**NAE 18:0**

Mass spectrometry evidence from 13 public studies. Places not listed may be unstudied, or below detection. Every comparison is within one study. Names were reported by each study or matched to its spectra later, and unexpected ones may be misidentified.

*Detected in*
  blood plasma (Homo sapiens): 3 studies
  liver (Mus musculus): 2 studies
  bronchoalveolar lavage fluid (Macaca mulatta): 1 study
  left lung (Macaca mulatta): 1 study
  right lung (Macaca mulatta): 1 study
  trachea (Macaca mulatta): 1 study
  brown adipose tissue (Mus musculus): 1 study
  white adipose tissue (Mus musculus): 1 study
  adipose tissue (Mus musculus): 1 study
  lung airways (Mus musculus): 1 study
  blood serum (Mus musculus): 1 study
  lung (Mus musculus): 1 study
  brain (Mus musculus): 1 study
  blood plasma (Ovis aries): 1 study
  hypothalamus (Rattus norvegicus): 1 study
  hippocampus (Rattus norvegicus): 1 study
  gastrocnemius muscle (Rattus norvegicus): 1 study
  heart (Rattus norvegicus): 1 study
  kidney (Rattus norvegicus): 1 study
  lung (Rattus norvegicus): 1 study